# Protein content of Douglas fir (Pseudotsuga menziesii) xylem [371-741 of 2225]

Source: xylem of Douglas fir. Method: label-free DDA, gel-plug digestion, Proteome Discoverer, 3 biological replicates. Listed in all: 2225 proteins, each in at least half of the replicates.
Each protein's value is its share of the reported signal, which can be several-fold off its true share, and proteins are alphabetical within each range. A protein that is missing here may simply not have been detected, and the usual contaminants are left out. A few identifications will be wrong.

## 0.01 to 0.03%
id	name
PSME_00000013-RA	G-type lectin S-receptor-like serine/threonine-protein kinase At1g34300
PSME_00000033-RA	probable protein arginine N-methyltransferase 1
PSME_00000046-RA	sucrose synthase 2
PSME_00000058-RA	chaperonin 60 subunit beta 2, chloroplastic isoform X2
PSME_00000066-RA	Glucose-6-phosphate isomerase, cytosolic 1
PSME_00000116-RA	YTH domain-containing family protein 1 isoform X1
PSME_00000148-RA	aldo-keto reductase family 4 member C9
PSME_00000183-RA	eukaryotic translation initiation factor 2 subunit 3-like
PSME_00000267-RA	xylose isomerase
PSME_00000339-RA	60S ribosomal protein L11-1-like
PSME_00000532-RA	ketol-acid reductoisomerase, chloroplastic
PSME_00000537-RA	ruBisCO large subunit-binding protein subunit alpha isoform X1
PSME_00000547-RA	glycine cleavage system H protein 2, mitochondrial
PSME_00000549-RA	proline iminopeptidase
PSME_00000620-RA	probable aldehyde dehydrogenase
PSME_00000788-RA	
PSME_00000801-RA	cyclophilin, putative
PSME_00000817-RA	SAL1 phosphatase-like
PSME_00000862-RA	glutathione S-transferase L3-like isoform X1
PSME_00000923-RA	biotin carboxylase 1, chloroplastic
PSME_00000976-RA	hsp70-binding protein 1-like
PSME_00001071-RA	alcohol dehydrogenase 1
PSME_00001084-RA	probable serine/threonine-protein kinase At4g35230
PSME_00001217-RA	putative formamidase C869.04 isoform X4
PSME_00001293-RA	protein FLX-like 2
PSME_00001498-RA	glucan endo-1,3-beta-glucosidase 7
PSME_00001540-RA	adenylosuccinate synthetase, chloroplastic-like
PSME_00001542-RA	ADP-glucose phosphorylase
PSME_00001581-RA	V-type proton ATPase subunit H
PSME_00001771-RA	eukaryotic translation initiation factor 5A-3
PSME_00001882-RA	chloroplast stem-loop binding protein of 41 kDa b, chloroplastic isoform X2
PSME_00001895-RA	protein notum homolog isoform X1
PSME_00001906-RA	2-oxoacid-dependent dioxygenase
PSME_00001930-RA	alanine aminotransferase 2
PSME_00002003-RA	soluble inorganic pyrophosphatase 6, chloroplastic-like
PSME_00002345-RA	aspartate aminotransferase, mitochondrial
PSME_00002466-RA	acetylornithine deacetylase-like
PSME_00002639-RA	lactoylglutathione lyase
PSME_00002692-RA	L-ascorbate oxidase homolog
PSME_00002720-RA	40S ribosomal protein S14
PSME_00002746-RA	DEAD-box ATP-dependent RNA helicase 38-like
PSME_00002905-RA	heparanase-like protein 3
PSME_00003087-RA	
PSME_00003206-RA	pre-mRNA-processing factor 39
PSME_00003310-RA	ras-related protein Rab7
PSME_00003421-RA	cytochrome c
PSME_00003471-RA	26S proteasome non-ATPase regulatory subunit 1 homolog A
PSME_00003610-RA	alpha-galactosidase-like isoform X2
PSME_00003738-RA	ATP-dependent zinc metalloprotease FTSH 2
PSME_00004113-RA	4-hydroxy-tetrahydrodipicolinate reductase 2, chloroplastic
PSME_00004229-RA	ferredoxin-dependent glutamate synthase 1, chloroplastic/mitochondrial-like
PSME_00004528-RA	cytochrome c1-2, heme protein, mitochondrial
PSME_00004599-RA	alanine--glyoxylate aminotransferase 2 homolog 1, mitochondrial
PSME_00005053-RA	17.1 kDa class II heat shock protein
PSME_00005054-RA	17.1 kDa class II heat shock protein
PSME_00005064-RA	protein disulfide isomerase-like 2-3
PSME_00005065-RA	protein disulfide isomerase-like 2-3
PSME_00005111-RA	peroxidase 5
PSME_00005262-RA	bifunctional UDP-glucose 4-epimerase and UDP-xylose 4-epimerase 1 isoform X2
PSME_00005278-RA	Ferritin 4 isoform 1
PSME_00005366-RA	gamma carbonic anhydrase 1, mitochondrial
PSME_00005413-RA	NPL4-like protein 1
PSME_00005435-RA	single-stranded DNA-binding protein WHY1, chloroplastic-like isoform X2
PSME_00005503-RA	12-oxophytodienoate reductase 2-like isoform X1
PSME_00005505-RA	nitrile-specifier protein 5
PSME_00005544-RA	TCP-1/cpn60 chaperonin family protein
PSME_00005642-RA	probable phospholipid hydroperoxide glutathione peroxidase
PSME_00005643-RA	probable phospholipid hydroperoxide glutathione peroxidase
PSME_00005876-RA	protein transport protein SEC31 homolog B
PSME_00005982-RA	peroxygenase 1
PSME_00006010-RA	vestitone reductase isoform X5
PSME_00006102-RA	alpha-galactosidase isoform X3
PSME_00006277-RA	LOW QUALITY PROTEIN: acidic leucine-rich nuclear phosphoprotein 32-related protein-like
PSME_00006320-RA	glutathione reductase, cytosolic
PSME_00006330-RA	
PSME_00006340-RA	Nucleic acid-binding, OB-fold-like protein
PSME_00006612-RA	polypyrimidine tract-binding protein homolog 3-like isoform X1
PSME_00006933-RA	polyadenylate-binding protein RBP47 isoform X2
PSME_00007036-RA	serpin-ZX
PSME_00007510-RA	GDSL esterase/lipase At4g01130-like
PSME_00007653-RA	40S ribosomal protein S19-3
PSME_00007776-RA	protein disulfide isomerase-like protein
PSME_00007835-RA	thioredoxin H-type-like
PSME_00008080-RA	expansin-B3-like
PSME_00008131-RA	protein WEAK CHLOROPLAST MOVEMENT UNDER BLUE LIGHT 1
PSME_00008134-RA	not_annotated
PSME_00008228-RA	glycerophosphodiester phosphodiesterase GDPDL6
PSME_00008316-RA	probable pectinesterase/pectinesterase inhibitor 51
PSME_00008343-RA	heterogeneous nuclear ribonucleoprotein F-like
PSME_00008386-RA	beta-galactosidase 8
PSME_00008789-RA	pyruvate kinase, cytosolic isozyme
PSME_00008877-RA	(RS)-norcoclaurine 6-O-methyltransferase
PSME_00008887-RA	probable mitochondrial-processing peptidase subunit beta
PSME_00009009-RA	adenosylhomocysteinase 1-like isoform X1
PSME_00009045-RA	hypersensitive-induced response protein 1
PSME_00009115-RA	heparanase-like protein 3 isoform X1
PSME_00009560-RA	probable fructokinase-6, chloroplastic
PSME_00009571-RA	alpha-L-arabinofuranosidase 1
PSME_00009575-RA	betaine aldehyde dehydrogenase 2-like
PSME_00009635-RA	glutathione S-transferase F10-like
PSME_00009653-RA	acetyl-CoA carboxylase 1-like
PSME_00009806-RA	zeaxanthin epoxidase, chloroplastic-like
PSME_00009823-RA	UDP-glycosyltransferase 74F2-like
PSME_00009938-RA	catalase isozyme 1-like
PSME_00010234-RA	citrate synthase, mitochondrial
PSME_00010469-RA	nuclear transport factor 2
PSME_00010666-RA	Nuclear transport factor 2 family protein, putative
PSME_00011076-RA	proteasome subunit alpha type-6
PSME_00011144-RA	putative fructokinase-5 isoform X2
PSME_00011241-RA	polyadenylate-binding protein RBP45-like isoform X1
PSME_00011337-RA	stomatin-like protein 2, mitochondrial
PSME_00011338-RA	stomatin-like protein 2, mitochondrial
PSME_00011509-RA	probable pyridoxal biosynthesis protein PDX1
PSME_00011516-RA	Strictosidine synthase-like 3
PSME_00011517-RA	protein ROOT HAIR DEFECTIVE 3 homolog 1
PSME_00011671-RA	exportin-7 isoform X1
PSME_00011991-RA	actin-like
PSME_00011993-RA	aspartate--tRNA ligase, cytoplasmic
PSME_00012515-RA	LOW QUALITY PROTEIN: alpha-glucan phosphorylase, H isozyme-like
PSME_00012536-RA	glutamate-1-semialdehyde 2,1-aminomutase, chloroplastic
PSME_00012606-RA	NAP1-related protein 2-like
PSME_00012649-RA	laccase-13
PSME_00012753-RA	latex abundant family protein
PSME_00012822-RA	not_annotated
PSME_00012859-RA	DEAD-box ATP-dependent RNA helicase 35
PSME_00013000-RA	40S ribosomal protein S12-like
PSME_00013240-RA	NADP-dependent malic enzyme
PSME_00013241-RA	ATP-dependent 6-phosphofructokinase 3-like
PSME_00013463-RA	28 kDa ribonucleoprotein, chloroplastic-like
PSME_00013533-RA	protoporphyrinogen oxidase, mitochondrial isoform X1
PSME_00013613-RA	GTP-binding nuclear protein Ran1B isoform X1
PSME_00013746-RA	Vesicle-associated membrane protein 726 isoform 2
PSME_00013809-RA	4-coumarate--CoA ligase-like 5
PSME_00013995-RA	Methylenetetrahydrofolate reductase family protein
PSME_00014172-RA	neutral alpha-glucosidase C isoform X2
PSME_00014224-RA	probable carboxylesterase 15
PSME_00014230-RA	26S proteasome non-ATPase regulatory subunit 4 homolog
PSME_00014265-RA	dnaJ protein ERDJ3B-like isoform X2
PSME_00014314-RA	probable protein phosphatase 2C 52
PSME_00014359-RA	beta-fructofuranosidase, insoluble isoenzyme CWINV1
PSME_00014493-RA	annexin D1-like
PSME_00014881-RA	plasma membrane-associated cation-binding protein 1
PSME_00014939-RA	Eukaryotic aspartyl protease family protein, putative isoform 1
PSME_00014988-RA	UDP-glycosyltransferase 86A1
PSME_00015103-RA	photosystem I reaction center subunit II, chloroplastic-like
PSME_00015545-RA	elongation factor Tu, mitochondrial-like isoform X1
PSME_00015562-RA	nucleoside diphosphate kinase 3-like
PSME_00015601-RA	hexokinase-2-like
PSME_00015659-RA	dihydrolipoyl dehydrogenase 2, chloroplastic
PSME_00015693-RA	NADH dehydrogenase
PSME_00016027-RA	peroxidase 12
PSME_00016171-RA	probable RNA-binding protein 46
PSME_00016191-RA	sulfite reductase
PSME_00016249-RA	thiamine thiazole synthase 2, chloroplastic-like
PSME_00016408-RA	heat shock 70 kDa protein 15-like
PSME_00016525-RA	galactokinase
PSME_00016527-RA	villin-3
PSME_00016821-RA	40S ribosomal protein S28
PSME_00016954-RA	LOW QUALITY PROTEIN: probable calcium-binding protein CML49
PSME_00017169-RA	NADH dehydrogenase
PSME_00017173-RA	probable aldo-keto reductase 1
PSME_00017291-RA	formate dehydrogenase, mitochondrial
PSME_00017330-RA	pyruvate, phosphate dikinase, chloroplastic
PSME_00017679-RA	protein SGT1 homolog
PSME_00017712-RA	peroxisomal fatty acid beta-oxidation multifunctional protein AIM1
PSME_00017716-RA	serine hydroxymethyltransferase 4-like
PSME_00018037-RA	Phosphoglycerate mutase family protein
PSME_00018232-RA	proteasome subunit alpha type-7
PSME_00018263-RA	importin subunit alpha-1
PSME_00018681-RA	NADH dehydrogenase
PSME_00018770-RA	ATP synthase CF1 beta chain (chloroplast)
PSME_00018861-RA	T-complex protein 1 subunit theta-like
PSME_00019162-RA	probable L-ascorbate peroxidase 6, chloroplastic isoform X1
PSME_00019185-RA	ferredoxin--NADP reductase, leaf isozyme, chloroplastic
PSME_00019197-RA	acid phosphatase 1-like
PSME_00019291-RA	3-isopropylmalate dehydratase, small subunit
PSME_00019335-RA	probable aspartyl aminopeptidase isoform X1
PSME_00019362-RA	ubiquitin carboxyl-terminal hydrolase isozyme L3 isoform X1
PSME_00019422-RA	33 kDa ribonucleoprotein, chloroplastic
PSME_00019776-RA	aspartic proteinase nepenthesin-1-like
PSME_00019923-RA	peroxidase 31
PSME_00019974-RA	UBP1-associated protein 2C
PSME_00020175-RA	uninformative
PSME_00020297-RA	acid phosphatase, putative
PSME_00020902-RA	bark storage protein A
PSME_00020935-RA	hydroxyacylglutathione hydrolase cytoplasmic
PSME_00021033-RA	ubiquitin receptor RAD23d
PSME_00021059-RA	glucose-6-phosphate isomerase 1, chloroplastic
PSME_00021242-RA	pyruvate dehydrogenase E1 component subunit beta
PSME_00021336-RA	CF1 beta subunit of ATP synthase (chloroplast)
PSME_00021389-RA	mitochondrial phosphate carrier protein 3, mitochondrial
PSME_00021405-RA	uridylyltransferase-related family protein
PSME_00021737-RA	Mercaptopyruvate sulfurtransferase 1 isoform 3
PSME_00021883-RA	probable aldo-keto reductase 4
PSME_00021893-RA	not_annotated
PSME_00022126-RA	extradiol ring-cleavage dioxygenase-like
PSME_00022285-RA	
PSME_00022324-RA	D-3-phosphoglycerate dehydrogenase 1, chloroplastic
PSME_00022344-RA	phenylalanine ammonia-lyase-like
PSME_00022639-RA	Tubulin beta-1 chain
PSME_00022650-RA	26S protease regulatory subunit 6B homolog
PSME_00022827-RA	omega-amidase,chloroplastic-like isoform X1
PSME_00022879-RA	myosin heavy chain, skeletal muscle
PSME_00023024-RA	protein BOBBER 1
PSME_00023043-RA	monodehydroascorbate reductase
PSME_00023313-RA	copper chaperone for superoxide dismutase, chloroplastic isoform X1
PSME_00023409-RA	argininosuccinate synthase, chloroplastic-like
PSME_00023453-RA	probable protein phosphatase 2C 55
PSME_00023643-RA	selenoprotein O-like, partial
PSME_00024151-RA	malate dehydrogenase, glyoxysomal-like isoform X1
PSME_00024203-RA	ubiquitin-like modifier-activating enzyme atg7
PSME_00024205-RA	glucose-1-phosphate adenylyltransferase large subunit 1
PSME_00024970-RA	calcium-dependent phosphotriesterase superfamily protein
PSME_00024977-RA	succinate-semialdehyde dehydrogenase, mitochondrial isoform X2
PSME_00025089-RA	L-ascorbate peroxidase 3, peroxisomal
PSME_00025127-RA	spermidine synthase 1
PSME_00025180-RA	ATP synthase subunit beta vacuolar, putative
PSME_00025250-RA	lysM and putative peptidoglycan-binding domain-containing protein 2-like isoform X2
PSME_00025314-RA	3-ketoacyl-CoA thiolase 2, peroxisomal
PSME_00025376-RA	dipeptidyl-peptidase 5-like
PSME_00025967-RA	calreticulin-like
PSME_00026021-RA	carboxypeptidase Y-like
PSME_00026274-RA	formate dehydrogenase, mitochondrial
PSME_00026301-RA	leucine-rich repeat extensin-like protein 4
PSME_00026704-RA	protein YLS2-like
PSME_00027142-RA	aldo-keto reductase family 4 member C9
PSME_00027247-RA	nuclear autoantigenic sperm protein
PSME_00027296-RA	ATP-dependent Clp protease proteolytic subunit 5, chloroplastic-like isoform X1
PSME_00027324-RA	alanine--tRNA ligase
PSME_00027950-RA	uridine 5'-monophosphate synthase
PSME_00028723-RA	polyadenylate-binding protein 5
PSME_00028783-RA	U4/U6 small nuclear ribonucleoprotein Prp31
PSME_00028857-RA	Soluble inorganic pyrophosphatase
PSME_00028954-RA	universal stress protein A-like protein-like
PSME_00029229-RA	Calcium-binding EF-hand family protein
PSME_00029563-RA	ATP synthase CF1 alpha chain (chloroplast)
PSME_00029619-RA	poly(rC)-binding protein 1-like
PSME_00029681-RA	nifU-like N-terminal domain-containing protein
PSME_00029779-RA	vacuolar-sorting receptor 3
PSME_00029794-RA	Periplasmic beta-glucosidase
PSME_00029877-RA	alpha carbonic anhydrase 7
PSME_00029905-RA	bifunctional aspartate aminotransferase and glutamate/aspartate-prephenate aminotransferase
PSME_00030103-RA	naringenin,2-oxoglutarate 3-dioxygenase-like
PSME_00030154-RA	(+)-neomenthol dehydrogenase-like isoform X1
PSME_00030516-RA	probable protein phosphatase 2C 9
PSME_00031210-RA	protein EARLY RESPONSIVE TO DEHYDRATION 15-like
PSME_00031234-RA	bifunctional 3-dehydroquinate dehydratase/shikimate dehydrogenase, chloroplastic-like
PSME_00031570-RA	MLP-like protein 423
PSME_00031581-RA	target of Myb protein 1
PSME_00031614-RA	heat shock 70 kDa protein, mitochondrial-like
PSME_00032043-RA	Mitochondrial ATP synthase subunit G protein
PSME_00032222-RA	50S ribosomal protein L13, chloroplastic
PSME_00032683-RA	CO(2)-response secreted protease-like
PSME_00032758-RA	glutathione reductase, chloroplastic
PSME_00032881-RA	lysosomal beta glucosidase-like
PSME_00032898-RA	aldose 1-epimerase
PSME_00032929-RA	cytosolic Fe-S cluster assembly factor NBP35
PSME_00032957-RA	ribulose-phosphate 3-epimerase, cytoplasmic isoform
PSME_00033188-RA	probable pectinesterase/pectinesterase inhibitor 34
PSME_00033245-RA	dihydroflavonol-4-reductase
PSME_00033267-RA	probable methionine--tRNA ligase isoform X4
PSME_00033636-RA	60S ribosomal protein L18a
PSME_00033826-RA	allene oxide cyclase 2, chloroplastic-like
PSME_00033899-RA	protein FLX-like 3
PSME_00034257-RA	UDP-glycosyltransferase 86A1-like
PSME_00034449-RA	G2484-1 protein, putative isoform 1
PSME_00034975-RA	enhanced disease susceptibility protein
PSME_00035171-RA	probable UMP/CMP kinase 3 isoform X1
PSME_00035590-RA	PTI1-like tyrosine-protein kinase 1 isoform X1
PSME_00035770-RA	nuclear pore complex protein NUP50A
PSME_00035833-RA	probable carboxylesterase 2
PSME_00035895-RA	isocitrate dehydrogenase
PSME_00036102-RA	neutral ceramidase-like
PSME_00036125-RA	elongation factor 1-delta-like
PSME_00036238-RA	aspartic proteinase nepenthesin-2-like
PSME_00036723-RA	peroxidase 57-like
PSME_00036992-RA	not_annotated
PSME_00037123-RA	dihydrolipoyllysine-residue acetyltransferase component 5 of pyruvate dehydrogenase complex, chloroplastic
PSME_00037641-RA	expansin-A4
PSME_00037674-RA	glutathione S-transferase U17-like
PSME_00037888-RA	fibrous sheath CABYR-binding protein-like isoform X2
PSME_00037911-RA	Xylem bark cysteine peptidase 3 isoform 1
PSME_00037997-RA	Multiprotein bridging factor 1B
PSME_00038303-RA	cationic peroxidase 1-like
PSME_00038635-RA	TOM1-like protein 2
PSME_00038947-RA	chalcone--flavonone isomerase isoform X1
PSME_00039005-RA	oxygen-evolving enhancer protein 3-2, chloroplastic-like
PSME_00039500-RA	inosine-5'-monophosphate dehydrogenase 2
PSME_00040085-RA	NADP-dependent D-sorbitol-6-phosphate dehydrogenase
PSME_00040253-RA	
PSME_00040367-RA	U2 small nuclear ribonucleoprotein A' isoform X2
PSME_00040846-RA	2-oxoacid-dependent dioxygenase
PSME_00041976-RA	dihydropyrimidinase
PSME_00041977-RA	homocysteine S-methyltransferase 2
PSME_00042095-RA	short-chain dehydrogenase reductase 2a
PSME_00042446-RA	syntaxin-52
PSME_00042482-RA	erlin-2-B
PSME_00042587-RA	2-alkenal reductase (NADP(+)-dependent)-like
PSME_00042786-RA	protein CLP1 homolog
PSME_00043019-RA	probable glycerol-3-phosphate dehydrogenase
PSME_00043108-RA	eukaryotic translation elongation factor, putative
PSME_00043453-RA	nuclear transport factor 2
PSME_00043730-RA	grpE protein homolog, mitochondrial
PSME_00044004-RA	nitrogen regulatory protein P-II homolog
PSME_00044176-RA	putative UDP-rhamnose:rhamnosyltransferase 1
PSME_00044223-RA	cinnamoyl-CoA reductase 1
PSME_00044710-RA	protein TRI1-like
PSME_00044858-RA	CBS domain-containing protein DDB_G0289609-like
PSME_00044960-RA	4-hydroxyphenylpyruvate dioxygenase
PSME_00045229-RA	GDSL esterase/lipase At3g26430-like
PSME_00045501-RA	probable ribokinase isoform X1
PSME_00045849-RA	probable aldo-keto reductase 2
PSME_00046089-RA	UDP-glycosyltransferase 73C3-like
PSME_00046448-RA	2-oxoglutarate-iron(II)-dependent oxygenase
PSME_00046623-RA	12-oxophytodienoate reductase 7
PSME_00046711-RA	glyoxylate/succinic semialdehyde reductase 1
PSME_00047031-RA	ras-related protein Rab11A
PSME_00047236-RA	probable phosphoglucomutase-2 isoform X3
PSME_00047352-RA	peroxidase 27-like
PSME_00047574-RA	40S ribosomal protein S21-2
PSME_00047624-RA	dihydrolipoyllysine-residue acetyltransferase component 1 of pyruvate dehydrogenase complex, mitochondrial isoform X1
PSME_00047882-RA	14-3-3-like protein
PSME_00048140-RA	peroxidase 12-like
PSME_00048381-RA	glycine-rich RNA-binding protein 3, mitochondrial-like
PSME_00048518-RA	protein disulfide isomerase-like 1-6 isoform X7
PSME_00048526-RA	ubiquitin-fold modifier-conjugating enzyme 1
PSME_00048542-RA	peroxidase 17-like
PSME_00048801-RA	probable bifunctional methylthioribulose-1-phosphate dehydratase/enolase-phosphatase E1 1 isoform X2
PSME_00049168-RA	UBA and UBX domain-containing protein At4g15410
PSME_00050001-RA	bilirubin oxidase-like
PSME_00050402-RA	2-methylene-furan-3-one reductase
PSME_00050777-RA	profilin-2
PSME_00051045-RA	aspartate aminotransferase, chloroplastic isoform X1
PSME_00051057-RA	albumin-2 protein
PSME_00051101-RA	monothiol glutaredoxin-S17
PSME_00051263-RA	homogentisate 1,2-dioxygenase
PSME_00052011-RA	hydroquinone glucosyltransferase-like
PSME_00052708-RA	not_annotated
PSME_00052788-RA	2-methylene-furan-3-one reductase-like
PSME_00052927-RA	ubiquitin-conjugating enzyme E2 5A-like
PSME_00052948-RA	2-isopropylmalate synthase 2, chloroplastic
PSME_00053281-RA	activator of 90 kDa heat shock protein ATPase homolog
PSME_00054524-RA	chlorophyll a-b binding protein 151, chloroplastic
PSME_00054597-RA	early nodulin-like protein 1
PSME_00055105-RA	major allergen Pru ar 1
PSME_00055291-RA	UDP-glycosyltransferase 74E1
PSME_00055465-RA	dihydropyrimidinase
PSME_00055509-RA	blue copper protein-like
PSME_00055596-RA	glycine-rich RNA-binding protein 7-like
PSME_00055648-RA	small heat shock protein, chloroplastic-like
PSME_00056454-RA	chlorophyll a-b binding protein of LHCII type 1-like
PSME_00056457-RA	
PSME_00056511-RA	aspartic proteinase nepenthesin-1-like
PSME_00056544-RA	dirigent protein 22-like
PSME_00056929-RA	alpha-1,4-glucan-protein synthase

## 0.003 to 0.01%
gene or accession	description
PSME_00000075-RA	alpha-mannosidase-like
PSME_00002059-RA	cysteine desulfurase 1, mitochondrial
PSME_00003829-RA	
PSME_00004314-RA	uninformative
PSME_00005491-RA	ubiquitin carboxyl-terminal hydrolase 6
PSME_00007495-RA	bifunctional epoxide hydrolase 2
PSME_00011075-RA	chaperonin CPN60-2, mitochondrial
PSME_00011278-RA	sedoheptulose-1,7-bisphosphatase, chloroplastic
PSME_00012066-RA	dynamin-related protein 4C-like
PSME_00012769-RA	2-alkenal reductase (NADP(+)-dependent)-like
PSME_00013611-RA	probable fructokinase-6, chloroplastic
PSME_00031220-RA	Phosphosulfolactate synthase
PSME_00031342-RA	probable aldo-keto reductase 1-like
PSME_00037551-RA	citrin precursor
PSME_00049066-RA	cationic peroxidase 1-like
PSME_00053438-RA	threonine synthase, chloroplastic-like